**Mus musculus Gm14295 (Novel KRAB box and zinc finger, C2H2 type domain containing protein) [A2BG91]**

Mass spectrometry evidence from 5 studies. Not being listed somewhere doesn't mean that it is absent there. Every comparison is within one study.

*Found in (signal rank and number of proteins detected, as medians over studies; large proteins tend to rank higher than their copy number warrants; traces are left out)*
  embryonic cerebral cortex: rank 1700 of 5300 (1 study)
  gastruloids: rank 1900 of 5000 (1 study)

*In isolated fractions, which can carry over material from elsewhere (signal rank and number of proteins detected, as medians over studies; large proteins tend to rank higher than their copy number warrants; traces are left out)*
  embryonic stem cells, chromatin: rank 1200 of 7900 (1 study)

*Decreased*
  24 h of epiblast-like cell induction vs untreated [mouse embryonic stem cells (E14TG2a) differentiated towards epiblast-like cells]: 1.7-fold (n=4)
  48 h vs 0 h [mouse embryonic stem cell-derived gastruloids]: 1.9-fold (n=3)
  72 h vs 0 h [mouse embryonic stem cell-derived gastruloids]: 2.3-fold (n=3)
  96 h vs 0 h [mouse embryonic stem cell-derived gastruloids]: 3.6-fold (n=3)
  120 h vs 0 h [mouse embryonic stem cell-derived gastruloids]: 2.9-fold (n=3)

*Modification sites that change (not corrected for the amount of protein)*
  S70 phosphorylation (A2BG91): 4OHT induction of cRAF-ErT2 (2 h) vs non-induced, both with DMSO [Erk1-knockout, Erk2-null mouse embryonic stem cells expressing analogue-sensitive Erk2 Q103A and inducible cRAF-ErT2]: 1.3-fold lower (n=3)